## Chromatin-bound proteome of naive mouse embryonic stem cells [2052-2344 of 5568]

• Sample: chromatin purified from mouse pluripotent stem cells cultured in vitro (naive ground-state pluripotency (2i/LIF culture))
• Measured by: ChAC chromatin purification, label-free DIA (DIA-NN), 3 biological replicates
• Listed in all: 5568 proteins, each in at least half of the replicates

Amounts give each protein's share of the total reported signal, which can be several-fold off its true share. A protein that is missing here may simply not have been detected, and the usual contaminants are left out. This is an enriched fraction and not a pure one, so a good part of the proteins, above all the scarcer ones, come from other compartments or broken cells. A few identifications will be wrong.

• Nudcd2, NudC domain-containing protein 2 | 13 ppm
• Tonsl, Tonsoku-like protein | 13 ppm
• Lasp1, LIM and SH3 domain protein 1 | 13 ppm
• Yme1l1, ATP-dependent zinc metalloprotease YME1L1 | 13 ppm
• Hmgcs1, Hydroxymethylglutaryl-CoA synthase, cytoplasmic | 13 ppm
• Ubp1, Upstream-binding protein 1 | 13 ppm
• Haus5, HAUS augmin-like complex subunit 5 | 12 ppm
• Cyb5b, Cytochrome b5 type B | 12 ppm
• Triobp, TRIO and F-actin-binding protein | 12 ppm
• Nefl, Neurofilament light polypeptide | 12 ppm
• Tfcp2l1, Transcription factor CP2-like protein 1 | 12 ppm
• Gdi2, Rab GDP dissociation inhibitor beta | 12 ppm
• Eef1a2, Elongation factor 1-alpha 2 | 12 ppm
• Gcdh, Glutaryl-CoA dehydrogenase, mitochondrial | 12 ppm
• Gm10324, Predicted gene 10324 | 12 ppm
• Tmed10, Transmembrane emp24 domain-containing protein 10 | 12 ppm
• Xrn1, 5'-3' exoribonuclease 1 | 12 ppm
• Scfd1, Sec1 family domain-containing protein 1 | 12 ppm
• Tada2a, Transcriptional adapter 2-alpha | 12 ppm
• Aprt, Adenine phosphoribosyltransferase | 12 ppm
• Slc25a13, Electrogenic aspartate/glutamate antiporter SLC25A13, mitochondrial | 12 ppm
• Tdrd3, Tudor domain-containing protein 3 | 12 ppm
• Phf12, PHD finger protein 12 | 12 ppm
• Dctn4, Dynactin subunit 4 | 12 ppm
• Usf1, Upstream stimulatory factor 1 | 12 ppm
• Atp5po, ATP synthase peripheral stalk subunit OSCP, mitochondrial | 12 ppm
• Arhgap32, Rho GTPase-activating protein 32 | 12 ppm
• Lpcat3, Lysophospholipid acyltransferase 5 | 12 ppm
• Plp2, Proteolipid protein 2 | 12 ppm
• Cltb, Clathrin light chain B | 12 ppm
• Zcrb1, Zinc finger CCHC-type and RNA-binding motif-containing protein 1 | 12 ppm
• Pola1, DNA polymerase alpha catalytic subunit | 12 ppm
• Add1, Alpha-adducin | 12 ppm
• Tmem33, Transmembrane protein 33 | 12 ppm
• Gcc2, GRIP and coiled-coil domain-containing protein 2 | 12 ppm
• Arid4a, AT-rich interactive domain-containing protein 4A | 12 ppm
• Ndufs7, NADH dehydrogenase [ubiquinone] iron-sulfur protein 7, mitochondrial | 12 ppm
• Grpel1, GrpE protein homolog 1, mitochondrial | 12 ppm
• Zfp384, Zinc finger protein 384 | 12 ppm
• Adh5, Alcohol dehydrogenase class-3 | 12 ppm
• Ppp1r7, Protein phosphatase 1 regulatory subunit 7 | 12 ppm
• Myg1, MYG1 exonuclease | 12 ppm
• Ofd1, Centriole and centriolar satellite protein OFD1 | 12 ppm
• Cenph, Centromere protein H | 12 ppm
• Nelfa, Negative elongation factor A | 12 ppm
• Btf3, Transcription factor BTF3 | 12 ppm
• Srek1ip1, Protein SREK1IP1 | 12 ppm
• Zwint, Outer kinetochore KNL1 complex subunit ZWINT | 12 ppm
• Ing2, Inhibitor of growth protein 2 | 12 ppm
• Tubgcp3, Gamma-tubulin complex component 3 | 12 ppm
• Mtss1, Protein MTSS 1 | 12 ppm
• Tomm20, Mitochondrial import receptor subunit TOM20 homolog | 12 ppm
• Rnf40, E3 ubiquitin-protein ligase BRE1B | 12 ppm
• Oga, Protein O-GlcNAcase | 12 ppm
• Fanci, Fanconi anemia group I protein homolog | 12 ppm
• Nsmce2, E3 SUMO-protein ligase NSE2 | 12 ppm
• Tamm41, Phosphatidate cytidylyltransferase, mitochondrial | 12 ppm
• Pwwp2a, PWWP domain-containing protein 2A | 12 ppm
• Vat1, Synaptic vesicle membrane protein VAT-1 homolog | 12 ppm
• Ccnt2, Cyclin-T2 | 12 ppm
• Arhgdia, Rho GDP-dissociation inhibitor 1 | 12 ppm
• Chtf18, Chromosome transmission fidelity protein 18 homolog | 12 ppm
• Htatsf1, 17S U2 SnRNP complex component HTATSF1 | 12 ppm
• Brd8, Bromodomain-containing protein 8 | 12 ppm
• Pam16, Mitochondrial import inner membrane translocase subunit TIM16 | 12 ppm
• Afg3l2, Mitochondrial inner membrane m-AAA protease component AFG3L2 | 12 ppm
• Eif3i, Eukaryotic translation initiation factor 3 subunit I | 12 ppm
• Dvl2, Segment polarity protein dishevelled homolog DVL-2 | 12 ppm
• Ciapin1, Anamorsin | 12 ppm
• Nova2, RNA-binding protein Nova-2 | 12 ppm
• Prr14, Proline-rich protein 14 | 12 ppm
• Qrich1, Transcriptional regulator QRICH1 | 12 ppm
• Nsd2, Histone-lysine N-methyltransferase NSD2 | 12 ppm
• Znf706, Zinc finger protein 706 | 12 ppm
• Ap1m1, AP-1 complex subunit mu-1 | 12 ppm
• Fkbp5, Peptidyl-prolyl cis-trans isomerase FKBP5 | 12 ppm
• Atxn2, Ataxin-2 | 12 ppm
• Pola2, DNA polymerase alpha subunit B | 12 ppm
• Spin4, Spindlin-4 | 12 ppm
• Mapre1, Microtubule-associated protein RP/EB family member 1 | 12 ppm
• Gspt1, Eukaryotic peptide chain release factor GTP-binding subunit ERF3A | 12 ppm
• Itgb3bp, Centromere protein R | 12 ppm
• Ing4, Inhibitor of growth protein 4 | 12 ppm
• Fth1, Ferritin heavy chain | 12 ppm
• Sec23a, Protein transport protein Sec23A | 12 ppm
• Lrrc47, Leucine-rich repeat-containing protein 47 | 12 ppm
• Tsen54, tRNA-splicing endonuclease subunit Sen54 | 12 ppm
• Jmjd1c, Probable JmjC domain-containing histone demethylation protein 2C | 12 ppm
• Gldc, Glycine dehydrogenase (decarboxylating), mitochondrial | 12 ppm
• Cox4i1, Cytochrome c oxidase subunit 4 isoform 1, mitochondrial | 12 ppm
• Kif14, Kinesin-like protein KIF14 | 12 ppm
• Dnajc21, DnaJ homolog subfamily C member 21 | 12 ppm
• Hmces, Abasic site processing protein HMCES | 12 ppm
• Arvcf, Splicing regulator ARVCF | 12 ppm
• Pcgf2, Polycomb group RING finger protein 2 | 12 ppm
• Dgcr8, Microprocessor complex subunit DGCR8 | 12 ppm
• Tcf7l1, Transcription factor 7-like 1 | 12 ppm
• Tln1, Talin-1 | 12 ppm
• Klf13, Krueppel-like factor 13 | 12 ppm
• Zdhhc13, Palmitoyltransferase ZDHHC13 | 12 ppm
• Faf1, FAS-associated factor 1 | 12 ppm
• Zw10, Centromere/kinetochore protein zw10 homolog | 12 ppm
• Hdlbp, Vigilin | 12 ppm
• Vamp3, Vesicle-associated membrane protein 3 | 12 ppm
• Herc2, E3 ubiquitin-protein ligase HERC2 | 11 ppm
• Rnmt, mRNA cap guanine-N(7) methyltransferase | 11 ppm
• Gng5, Guanine nucleotide-binding protein G(I)/G(S)/G(O) subunit gamma-5 | 11 ppm
• Ripk3, Receptor-interacting serine/threonine-protein kinase 3 | 11 ppm
• Cbr4, 3-oxoacyl-[acyl-carrier-protein] reductase | 11 ppm
• H2bc1, Histone H2B type 1-A | 11 ppm
• Taf5, Transcription initiation factor TFIID subunit 5 | 11 ppm
• Rras2, Ras-related protein R-Ras2 | 11 ppm
• Dppa5a, Developmental pluripotency-associated protein 5A | 11 ppm
• Fbxl19, F-box/LRR-repeat protein 19 | 11 ppm
• Abhd12, Lysophosphatidylserine lipase ABHD12 | 11 ppm
• Ahnak2, AHNAK nucleoprotein 2 | 11 ppm
• Anxa7, Annexin A7 | 11 ppm
• Swi5, DNA repair protein SWI5 homolog | 11 ppm
• Chaf1b, Chromatin assembly factor 1 subunit B | 11 ppm
• Rad50, DNA repair protein RAD50 | 11 ppm
• Ell, RNA polymerase II elongation factor ELL | 11 ppm
• Txlna, Alpha-taxilin | 11 ppm
• Cope, Coatomer subunit epsilon | 11 ppm
• Vrk3, Serine/threonine-protein kinase VRK3 | 11 ppm
• Eif2s3y, Eukaryotic translation initiation factor 2 subunit 3, Y-linked | 11 ppm
• Arpc2, Actin-related protein 2/3 complex subunit 2 | 11 ppm
• Actn1, Alpha-actinin-1 | 11 ppm
• Plpbp, Pyridoxal phosphate homeostasis protein | 11 ppm
• Mrpl20, Large ribosomal subunit protein bL20m | 11 ppm, detected in 2 of 3
• Pym1, Partner of Y14 and mago | 11 ppm
• Purb, Transcriptional regulator protein Pur-beta | 11 ppm
• Pnisr, Arginine/serine-rich protein PNISR | 11 ppm
• Acads, Short-chain specific acyl-CoA dehydrogenase, mitochondrial | 11 ppm
• Urod, Uroporphyrinogen decarboxylase | 11 ppm
• Camsap3, Calmodulin-regulated spectrin-associated protein 3 | 11 ppm
• Rmi2, RecQ-mediated genome instability protein 2 | 11 ppm, detected in 2 of 3
• Cul3, Cullin-3 | 11 ppm
• Dnajc7, DnaJ homolog subfamily C member 7 | 11 ppm
• Cycs, Cytochrome c, somatic | 11 ppm
• Gm45871, Predicted gene 45871 | 11 ppm, detected in 2 of 3
• Zfp217, Zinc finger protein 217 | 11 ppm
• Nsrp1, Nuclear speckle splicing regulatory protein 1 | 11 ppm
• Uchl5, Ubiquitin carboxyl-terminal hydrolase isozyme L5 | 11 ppm
• Med1, Mediator of RNA polymerase II transcription subunit 1 | 11 ppm
• Prpsap1, Phosphoribosyl pyrophosphate synthase-associated protein 1 | 11 ppm
• Dnajc19, Mitochondrial import inner membrane translocase subunit TIM14 | 11 ppm
• Dcaf7, DDB1- and CUL4-associated factor 7 | 11 ppm
• Kansl3, KAT8 regulatory NSL complex subunit 3 | 11 ppm
• Zcchc3, Zinc finger CCHC domain-containing protein 3 | 11 ppm
• Cep170, Centrosomal protein of 170 kDa | 11 ppm
• Drosha, Ribonuclease 3 | 11 ppm
• Copz1, Coatomer subunit zeta-1 | 11 ppm
• Eps15l1, Epidermal growth factor receptor substrate 15-like 1 | 11 ppm
• Ptdss2, Phosphatidylserine synthase 2 | 11 ppm
• Nabp1, SOSS complex subunit B2 | 11 ppm
• Cul5, Cullin-5 | 11 ppm
• Ap3b1, AP-3 complex subunit beta-1 | 11 ppm
• Dhx16, RNA helicase | 11 ppm
• Fbxo28, F-box only protein 28 | 11 ppm
• Glrx3, Glutaredoxin-3 | 11 ppm
• Ppil4, Peptidyl-prolyl cis-trans isomerase-like 4 | 11 ppm
• Cnot3, CCR4-NOT transcription complex subunit 3 | 11 ppm
• Sh3gl1, Endophilin-A2 | 11 ppm
• Hdgf, Hepatoma-derived growth factor | 11 ppm
• Gtf2h4, General transcription factor IIH subunit 4 | 11 ppm
• Abcc4, ATP-binding cassette sub-family C member 4 | 11 ppm
• Fgd5, FYVE, RhoGEF and PH domain-containing protein 5 | 11 ppm, detected in 2 of 3
• Ddrgk1, DDRGK domain-containing protein 1 | 11 ppm
• Kdm3a, Lysine-specific demethylase 3A | 11 ppm
• Larp4b, La-related protein 4B | 11 ppm
• Rab6a, Ras-related protein Rab-6A | 11 ppm
• Plekha5, Pleckstrin homology domain-containing, family A member 5 | 11 ppm
• Vasp, Vasodilator-stimulated phosphoprotein | 11 ppm
• Qser1, Glutamine and serine-rich protein 1 | 11 ppm
• Arfgap1, ADP-ribosylation factor GTPase-activating protein 1 | 11 ppm
• Man1a2, Mannosyl-oligosaccharide 1,2-alpha-mannosidase IB | 11 ppm
• Stip1, Stress-induced-phosphoprotein 1 | 11 ppm
• Manba, Beta-mannosidase | 11 ppm
• Hars1, Histidine--tRNA ligase, cytoplasmic | 11 ppm
• Rmc1, Regulator of MON1-CCZ1 complex | 11 ppm
• Atp5me, ATP synthase F(0) complex subunit e, mitochondrial | 11 ppm
• Actr5, Actin-related protein 5 | 11 ppm
• Mllt1, Btk-PH-domain binding protein | 11 ppm
• Cep63, Centrosomal protein of 63 kDa | 11 ppm
• Exoc5, Exocyst complex component 5 | 11 ppm
• Psmd11, 26S proteasome non-ATPase regulatory subunit 11 | 11 ppm
• Cdyl2, Chromodomain Y-like protein 2 | 11 ppm
• Naa15, N-alpha-acetyltransferase 15, NatA auxiliary subunit | 11 ppm
• Huwe1, E3 ubiquitin-protein ligase HUWE1 | 11 ppm
• Proser1, Proline and serine-rich protein 1 | 11 ppm
• Mbip, MAP3K12-binding inhibitory protein 1 | 11 ppm
• Dnajb11, DnaJ homolog subfamily B member 11 | 11 ppm
• Dnajb12, DnaJ homolog subfamily B member 12 | 11 ppm
• Tatdn2, TatD DNase domain-containing 2 | 11 ppm
• Cenpf, Centromere protein F | 11 ppm
• Rrm1, Ribonucleoside-diphosphate reductase large subunit | 11 ppm
• Igf2r, Cation-independent mannose-6-phosphate receptor | 11 ppm
• Prrc2b, Protein PRRC2B | 11 ppm
• Snx3, Sorting nexin-3 | 11 ppm
• Senp2, Sentrin-specific protease 2 | 11 ppm
• Q5XFZ0, UPF0711 protein C18orf21 homolog | 11 ppm
• Pex6, Peroxisomal ATPase PEX6 | 11 ppm
• Ticrr, Treslin | 11 ppm
• Ube2d3, Ubiquitin-conjugating enzyme E2 D3 | 11 ppm
• Mthfd2, Bifunctional methylenetetrahydrofolate dehydrogenase/cyclohydrolase, mitochondrial | 11 ppm
• Dab2ip, Disabled homolog 2-interacting protein | 11 ppm
• Ino80d, INO80 complex subunit D | 11 ppm
• Znhit6, Box C/D snoRNA protein 1 | 11 ppm
• Dna2, DNA replication ATP-dependent helicase/nuclease DNA2 | 11 ppm
• Arhgef2, Rho guanine nucleotide exchange factor 2 | 11 ppm
• Naa35, N-alpha-acetyltransferase 35, NatC auxiliary subunit | 11 ppm
• Clspn, Claspin | 11 ppm
• Atf1, Cyclic AMP-dependent transcription factor ATF-1 | 11 ppm
• Dr1, Protein Dr1 | 11 ppm
• Knl1, Outer kinetochore KNL1 complex subunit KNL1 | 11 ppm
• Chek1, Serine/threonine-protein kinase Chk1 | 11 ppm
• Tsfm, Elongation factor Ts, mitochondrial | 11 ppm
• Upp1, Uridine phosphorylase 1 | 11 ppm
• Tomm5, Mitochondrial import receptor subunit TOM5 homolog | 11 ppm, detected in 2 of 3
• Gtf2b, Transcription initiation factor IIB | 11 ppm
• Riox2, Ribosomal oxygenase 2 | 11 ppm
• Llgl2, LLGL scribble cell polarity complex component 2 | 11 ppm
• Cdc16, Cell division cycle protein 16 homolog | 11 ppm
• Custos, Protein CUSTOS | 11 ppm
• Atp5mg, ATP synthase F(0) complex subunit g, mitochondrial | 11 ppm
• Ccdc112, Coiled-coil domain-containing protein 112 | 11 ppm
• Foxp4, Forkhead box protein P4 | 11 ppm
• Aurka, Aurora kinase A | 11 ppm
• Med23, Mediator of RNA polymerase II transcription subunit 23 | 10 ppm
• Stat3, Signal transducer and activator of transcription 3 | 10 ppm
• Ap1b1, AP-1 complex subunit beta-1 | 10 ppm
• Apoo, MICOS complex subunit Mic26 | 10 ppm
• Psmd13, 26S proteasome non-ATPase regulatory subunit 13 | 10 ppm
• Upf3b, UPF3 regulator of nonsense transcripts homolog B (yeast) | 10 ppm
• Timeless, Protein timeless homolog | 10 ppm
• Pck2, Phosphoenolpyruvate carboxykinase [GTP], mitochondrial | 10 ppm
• Kdm3b, Lysine-specific demethylase 3B | 10 ppm
• Sart3, Spliceosome associated factor 3, U4/U6 recycling protein | 10 ppm
• Usp28, Ubiquitin carboxyl-terminal hydrolase 28 | 10 ppm
• Ap3s1, AP-3 complex subunit sigma-1 | 10 ppm
• Nckap1, Nck-associated protein 1 | 10 ppm
• Pex14, Peroxisomal membrane protein PEX14 | 10 ppm
• Znf319, Zinc finger protein 319 | 10 ppm
• Psmd4, 26S proteasome non-ATPase regulatory subunit 4 | 10 ppm
• Atp5pb, ATP synthase peripheral stalk subunit b, mitochondrial | 10 ppm
• Epha3, Ephrin type-A receptor 3 | 10 ppm
• Cbfa2t2, Protein CBFA2T2 | 10 ppm
• Tbl1x, F-box-like/WD repeat-containing protein TBL1X | 10 ppm
• Cep68, Centrosomal protein of 68 kDa | 10 ppm
• Patz1, POZ (BTB) and AT hook-containing zinc finger 1 | 10 ppm
• Q3U6N9, UPF0488 protein C8orf33 homolog | 10 ppm
• Exoc3, Exocyst complex component 3 | 10 ppm
• Max, Protein max | 10 ppm
• Cryzl1, Quinone oxidoreductase-like protein 1 | 10 ppm, detected in 2 of 3
• Rbms1, RNA-binding motif, single-stranded-interacting protein 1 | 10 ppm
• Atp6v0d1, V-type proton ATPase subunit d 1 | 10 ppm
• Washc1, WASH complex subunit 1 | 10 ppm
• Cmtr1, Cap-specific mRNA (nucleoside-2'-O-)-methyltransferase 1 | 10 ppm
• Chordc1, Cysteine and histidine-rich domain-containing protein 1 | 10 ppm
• Ganab, Neutral alpha-glucosidase AB | 10 ppm
• Exoc6b, Exocyst complex component 6B | 10 ppm
• Scaper, S phase cyclin A-associated protein in the ER | 10 ppm
• Atxn10, Ataxin-10 | 10 ppm
• Jakmip1, Janus kinase and microtubule-interacting protein 1 | 10 ppm
• Nthl1, Endonuclease III-like protein 1 | 10 ppm
• Gnl1, Guanine nucleotide-binding protein-like 1 | 10 ppm
• Lims1, LIM and senescent cell antigen-like-containing domain protein 1 | 10 ppm
• Chd9, Chromodomain-helicase-DNA-binding protein 9 | 10 ppm
• Agps, Alkyldihydroxyacetonephosphate synthase, peroxisomal | 10 ppm
• Pi4ka, Phosphatidylinositol 4-kinase alpha | 10 ppm
• Atp6v1b2, V-type proton ATPase subunit B, brain isoform | 10 ppm
• Myl9, Myosin regulatory light polypeptide 9 | 10 ppm
• Psmc4, 26S proteasome regulatory subunit 6B | 10 ppm
• Nmt2, Glycylpeptide N-tetradecanoyltransferase 2 | 10 ppm
• Mtpap, Poly(A) RNA polymerase, mitochondrial | 10 ppm
• Iqgap3, IQ motif-containing GTPase-activating protein 3 | 10 ppm
• Cdt1, DNA replication factor Cdt1 | 10 ppm
• Setd1a, Histone-lysine N-methyltransferase SETD1A | 10 ppm
• Cyp51a1, Lanosterol 14-alpha demethylase | 10 ppm
• Sorl1, Sortilin-related receptor | 10 ppm
• Gtf2h1, General transcription factor IIH subunit 1 | 10 ppm
• Zc3h10, Zinc finger CCCH domain-containing protein 10 | 10 ppm
• Rab9a, Ras-related protein Rab-9A | 10 ppm
• Cdc6, Cell division control protein 6 homolog | 9.9 ppm
• Myo18a, Unconventional myosin-XVIIIa | 9.9 ppm
• Med15, Mediator of RNA polymerase II transcription subunit 15 | 9.9 ppm
• Usp3, Ubiquitin carboxyl-terminal hydrolase 3 | 9.9 ppm
• Rpp14, Ribonuclease P protein subunit p14 | 9.9 ppm
• Ykt6, Synaptobrevin homolog YKT6 | 9.9 ppm
• Vma22, Vacuolar ATPase assembly protein VMA22 | 9.9 ppm
• Cetn2, Centrin-2 | 9.9 ppm
• Phldb1, Pleckstrin homology-like domain family B member 1 | 9.9 ppm
• Dmd, Dystrophin | 9.9 ppm